# Tmem201 – Transmembrane protein 201, Mus musculus

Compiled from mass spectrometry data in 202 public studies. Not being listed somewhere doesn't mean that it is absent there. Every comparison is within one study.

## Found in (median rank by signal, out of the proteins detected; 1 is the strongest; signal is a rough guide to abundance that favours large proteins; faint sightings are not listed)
• somites	rank 550 of 7500 (1 study)
• anterior presomitic mesoderm	rank 550 of 7500 (1 study)
• posterior presomitic mesoderm	rank 610 of 7400 (1 study)
• forebrain excitatory neurons	rank 1000 of 4700 (1 study)
• cortical thymic epithelial cells	rank 1100 of 2900 (1 study)
• Neuro-2a cells	rank 1800 of 7200 (2 studies, 1100 to 2400)
• mesangial cells	rank 1200 of 3500 (1 study)
• MIN6 cells	rank 2000 of 8300 (1 study)
• MII oocytes	rank 1700 of 5200 (2 studies, 560 to 2800)
• kidney glomerulus	rank 2200 of 8800 (1 study)
• brain endothelial cells	rank 1600 of 4300 (5 studies, 780 to 2500)
• cerebellum	rank 2000 of 6900 (3 studies, 1300 to 2300)
• glomerular endothelial cells	rank 1600 of 4000 (1 study)
• γδT17 cells	rank 2000 of 6100 (1 study)
• neural retina	rank 2100 of 6200 (2 studies)
• microglia	rank 2400 of 7000 (5 studies, 1300 to 3200)
• heart left ventricle	rank 2100 of 5100 (1 study)
• Y1 cells	rank 1800 of 3400 (1 study)
• retina	rank 2000 of 4600 (8 studies, middle half 1800 to 2600)
• glomeruli	rank 3000 of 9700 (1 study)
• cardiomyocytes	rank 2300 of 5800 (2 studies, 1500 to 3200)
• aorta	rank 2100 of 4800 (1 study)
• liver sinusoidal endothelial cells	rank 2600 of 6500 (1 study)
• spinal cord stem cell cultures	rank 2300 of 4900 (1 study)
• heart	rank 2300 of 4800 (10 studies, middle half 1900 to 2800)
• podocytes	rank 2500 of 5500 (2 studies, 1600 to 3400)
• glomerulus	rank 2400 of 5100 (2 studies, 2200 to 2600)
• muscle stem cells	rank 2600 of 5900 (2 studies, 1200 to 4100)
• primary myoblasts	rank 2500 of 5000 (2 studies, 2300 to 2600)
• T-cell blasts	rank 2200 of 4100 (1 study)
• left ventricle	rank 2500 of 5000 (2 studies, 2400 to 2600)
• primary neurons	rank 3400 of 9200 (1 study)
• circle of Willis	rank 2300 of 4000 (1 study)
• quadriceps muscle	rank 2500 of 4700 (2 studies, 1700 to 3400)
• cultured microglia	rank 3100 of 7000 (1 study)
• ovary	rank 3100 of 6900 (2 studies, 2300 to 3900)
• kidney	rank 3000 of 6000 (11 studies, middle half 2900 to 4100)
• dorsal root ganglion	rank 3500 of 7900 (3 studies, 3300 to 3600)
• astrocytes	rank 3300 of 6800 (2 studies, 3200 to 3500)
• naive CD4+ T cells	rank 2700 of 4500 (1 study)
• cardiac outflow tract	rank 3200 of 6200 (1 study)
• hippocampus	rank 3400 of 6700 (8 studies, middle half 2900 to 4400)
• cortical cultures (Mus musculus with Human alphaherpesvirus 1)	rank 2700 of 4100 (1 study)
• CD8+ T cells	rank 3500 of 6800 (2 studies, 3100 to 3900)
• lung	rank 3700 of 7400 (8 studies, middle half 3500 to 4500)
• alveolar type 2 cells	rank 2600 of 3700 (1 study)
• cortical cultures	rank 2800 of 4200 (1 study)
• cerebral cortex	rank 3600 of 7000 (5 studies, 3100 to 5100)
• embryonic fibroblasts	rank 4000 of 8500 (4 studies, 1700 to 5300)
• soleus muscle	rank 3000 of 5000 (3 studies, 2000 to 3200)
• cortical neurons	rank 3200 of 5400 (2 studies, 3100 to 3300)
• thoracic aorta	rank 3900 of 7900 (1 study)
• forebrain	rank 3800 of 7600 (1 study)
• pancreatic islets	rank 4000 of 8400 (3 studies, 3500 to 4300)
• peritoneal mast cells	rank 3000 of 4700 (1 study)
• kidney tubules	rank 3500 of 6100 (2 studies, 3100 to 3900)
• E0771 cells	rank 3500 of 6000 (1 study)
• liver-recruited macrophages	rank 3200 of 4600 (1 study)
• mIMCD-3 cells	rank 3200 of 4700 (1 study)
• epididymal white adipose tissue	rank 3900 of 6700 (2 studies, 3200 to 4600)
• hippocampal neurons	rank 4100 of 7300 (2 studies, 3500 to 4700)
• B cells	rank 3700 of 6000 (1 study)
• subcutaneous adipose tissue	rank 4500 of 8700 (1 study)
• proximal colon	rank 3700 of 5900 (1 study)
• brain	rank 3700 of 6000 (20 studies, middle half 3100 to 4200)
• spinal cord neural stem cells	rank 3600 of 5400 (1 study)
• distal colon	rank 3800 of 6000 (1 study)
• visceral adipose tissue	rank 4600 of 8700 (1 study)
• embryonic stem cells	rank 4000 of 6600 (8 studies, middle half 3600 to 4200)
• CD4+ T cells	rank 4300 of 7400 (3 studies, 2300 to 5200)
• sciatic nerve	rank 4100 of 6700 (4 studies, 3100 to 4500)
• spermatogonia	rank 4300 of 7300 (1 study)
• hypothalamus	rank 4100 of 6300 (3 studies, 3000 to 4200)
• Th17 cells	rank 4100 of 6000 (1 study)
• ileum	rank 4100 of 6100 (1 study)
• bone marrow inflammatory monocytes	rank 4300 of 6700 (1 study)
• spleen B cells	rank 4100 of 5900 (2 studies, 3600 to 4500)
• hepatocytes	rank 4500 of 7100 (2 studies, 3800 to 5100)
• Th2 cells	rank 4500 of 7200 (2 studies, 4400 to 4600)
• brown adipose tissue	rank 4100 of 6000 (3 studies, 2400 to 4200)
• MH22a cells	rank 4200 of 6300 (1 study)
• neural progenitor cells	rank 4200 of 6300 (1 study)
• testis	rank 5300 of 9600 (2 studies, 4300 to 6200)
• hepatoma cells	rank 5000 of 8600 (1 study)
• liver	rank 4800 of 7900 (7 studies, 3000 to 6300)
• spleen	rank 5000 of 8300 (1 study)
• embryo head	rank 4700 of 7400 (1 study)
• peritoneal macrophages	rank 4600 of 6800 (1 study)
• intestinal epithelial cells	rank 4800 of 7300 (1 study)
• adipose tissue	rank 4600 of 6500 (1 study)
• thalamus	rank 5600 of 8800 (1 study)
• blood progenitor cells	rank 5600 of 8300 (1 study)

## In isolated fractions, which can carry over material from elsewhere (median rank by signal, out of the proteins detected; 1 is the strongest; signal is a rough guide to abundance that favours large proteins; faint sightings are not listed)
• brain, pericentric heterochromatin	rank 290 of 2800 (1 study)
• forebrain excitatory neurons, nucleus	rank 560 of 2100 (1 study)
• brain microvessels, microvascular fragments	rank 1600 of 9100 (1 study)
• pluripotent stem cells, chromatin	rank 1300 of 5600 (1 study)
• embryonic stem cells, chromatin	rank 1700 of 6100 (2 studies, 1200 to 2100)
• lung, nuclear extract	rank 1900 of 7400 (1 study)
• kidney, nuclear extract	rank 1900 of 7200 (1 study)

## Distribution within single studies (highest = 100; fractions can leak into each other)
• brain pericentric heterochromatin 100, liver pericentric heterochromatin 22, brain nucleus 5, liver nucleus 2
• microglia 100, cultured microglia 18, BV-2 cells 3
• brain 100, kidney 70, liver 56
• dorsal root ganglion 100, dorsal spinal cord 59, sciatic nerve 59, paw skin 28

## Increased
• single pre-implantation mouse embryos | mTOR inhibitor (5 days) vs normal E4.5 | 1.7x (n=4)
• primary CD4+ T cells from mice transduced with an empty vector | CD3/CD28 activation for 24 h vs non-stimulated, empty vector | 1.5x (n=4)
• mouse embryonic fibroblasts and early iPSC colonies during reprogramming with Yamanaka factors | CYLD-deficient vs wild-type, day 3 of reprogramming | 1.5x (n=3)
• mouse embryonic fibroblasts and early iPSC colonies during reprogramming with Yamanaka factors | CYLD-deficient vs wild-type, day 4 of reprogramming | 2x (n=3)
• quiescent primary lung fibroblasts from mice, grown to confluence in culture | 450 mOsm/l medium vs 350 mOsm/l control, both at 37 °C | 1.3x (n=2)
• mouse embryonic fibroblast (MEF) cells | osmotic stress (sucrose 450 mosm/L, 24 h) vs control medium, both mock transfected | 1.7x (n=5)
• mouse embryonic fibroblast (MEF) cells | osmotic stress (sucrose 450 mosm/L, 24 h) vs control medium, both Bpgm knockdown | 1.5x (n=5)
• spleen of C57BL/6J mice | 4 weeks vs 1 week of age | 1.7x (n=10)

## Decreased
• primary B cells from mouse lymph nodes | activated vs naive | 2.3x (n=3)
• CD19+ B cells sorted from lymph nodes of adult C57BL/6 mice | LPS and IL-4 (24 h) vs naive | 1.6x (n=3)
• splenic CD23+ B cells from mice, purified and stimulated in vitro | TLR9 ligand added vs none, in wild-type B cells stimulated with anti-IgM and anti-CD40 | 1.5x (n=4)
• splenic CD23+ B cells from mice, purified and stimulated in vitro | TLR9 ligand added vs none, in Rock1 knockout B cells stimulated with anti-IgM and anti-CD40 | 1.5x (n=4)
• B cells purified from lymph nodes of adult C57BL/6 mice | anti-CD40 (40 h) vs naive | 1.6x (n=3)
• B cells purified from lymph nodes of adult C57BL/6 mice | anti-CD40 + IL-4 (40 h) vs naive | 2.6x (n=3)
• B cells purified from lymph nodes of adult C57BL/6 mice | anti-IgM (40 h) vs naive | 2.8x (n=3)
• B cells purified from lymph nodes of adult C57BL/6 mice | anti-IgM + anti-CD40 (40 h) vs naive | 3.8x (n=3); this study has 2 more such comparisons
• FACS-sorted blood progenitor cells from mice | GATA-2 -77 enhancer mutant vs wild type | 1.6x (n=3)
• C2C12 mouse myotubes | T-cadherin siRNA vs control siRNA | 1.5x (n=4)
• CD8 T cells from spleen of mice | Ant2 knockout vs wild type | quantified only in Wild type (n=5)
• CD8+ T cells from wild-type mice | CD3/CD28 stimulation for 48 h vs not stimulated, Foxk1 knockout | 1.7x (n=4)
• decellularized extracellular matrix of colon from mice | DSS colitis day 10 vs healthy | 1.9x (n=5)
• decellularized extracellular matrix of colon from mice | DSS colitis day 80 vs healthy | 1.6x (n=5)
• EpCAM+ colonic epithelial cells sorted from distal colon of C57BL/6 mice | wild-type C. rodentium-attached cells (6 dpi) vs uninfected | 1.7x (n=3)
• EpCAM+ colonic epithelial cells sorted from distal colon of C57BL/6 mice | CRM12 C. rodentium-attached cells (6 dpi) vs uninfected | 1.4x (n=3)
• mouse embryonic stem cells (E14TG2a) differentiated towards epiblast-like cells | 72 h of epiblast-like cell induction vs untreated | 1.6x (n=4)
• mouse E14Tg2a embryonic stem cells | 2iL to serum/LIF for 3 days vs 2iL | 1.9x (n=3)
• Hoxb8-immortalized myeloid progenitors from C57BL/6 mice differentiated into macrophages in culture | CCDC134 knockout vs control sgRen | 1.6x (n=4)
• livers of adult female mice after 24 h fasting | hepatocyte Tsc1 knockout with RagA GTP vs wild type | 1.5x (n=4)
• lung tissue of mice | bleomycin vs saline, in Vcan heterozygous mice | 2x (n=3)
• lung of adult C57BL/6J mice | bleomycin (21 days) vs PBS, in wild type | 1.3x (n=3)
• right ventricle of adult mice | high-fat diet, L-NAME and chronic hypoxia vs standard chow diet | 1.6x (n=4)
• right ventricle of adult mice | chronic hypoxia vs standard chow diet (normoxia) | 1.9x (n=4)
• sorted male germ cells from mouse testis | round spermatids vs late diplotene spermatocytes | 1.6x (n=3)
• sorted male germ cells from mouse testis | zygotene vs leptotene spermatocytes | 1.8x (n=3)
• sorted male germ cells from mouse testis | early diplotene vs late pachytene spermatocytes | quantified only in Late pachytene (n=3)

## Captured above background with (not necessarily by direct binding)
• streptavidin pull-downs of biotin-tetrazine clicked proteins from mouse DC2.4 dendritic cells | 10 µM sterculic acid vs vehicle, no LPS | 3.2x (n=3)
• streptavidin pull-downs of biotin-tetrazine clicked proteins from mouse DC2.4 dendritic cells | 10 µM sterculic acid vs vehicle, both after 100 ng/mL LPS for 24 h | 3.6x (n=3)

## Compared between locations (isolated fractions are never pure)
• Mus musculus brain | pericentric heterochromatin vs whole nuclei, brain | 20x higher (n=3)
• Mus musculus | brain capillary fraction vs whole brain lysate | 1.8x higher (n=4)
• Mus musculus | isolated brain endothelial cells vs full brain tissue | 8.9x higher (n=4)
• Mus musculus | dorsal spinal cord vs dorsal root ganglia | 1.7x lower (n=6)
• Mus musculus | kidney vs brain | 1.5x lower (n=2)
• Mus musculus nuclear extract | kidney vs liver, ZT10 | 3.1x higher (n=3)
• Mus musculus | liver vs brain | 1.6x lower (n=2)
• Mus musculus liver | pericentric heterochromatin vs whole nuclei, liver | 11x higher (n=3)
• Mus musculus | liver vs brain | 1.8x lower (n=2)
• Mus musculus nuclear extract | lung vs liver, ZT10 | 2.5x higher (n=3)
• Mus musculus | outer nuclear layer vs photoreceptor segments, in control mice | 13x higher (n=6)
• Mus musculus T-cell blasts | exosomes vs parental cell lysate | 2.1x higher (n=3)

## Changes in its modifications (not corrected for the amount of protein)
• S441 phosphorylation (A2A8U2): ULK1/ULK2 double knockout mouse embryonic fibroblasts | HBSS starvation (1 h) vs fed DMEM, in ULK1-re-expressing cells | 1.7x lower (n=5)
• S454 phosphorylation (A2A8U2): muscle bundles of mice | compound 258 (30 min) vs vehicle (30 min) | 2.6x higher (n=5)
• S454 phosphorylation (A2A8U2): mouse NIH3T3 cell clones stably expressing human Erk1 | day 3 vs day 1 after plating, Erk1 R84H | 2.3x lower (n=3)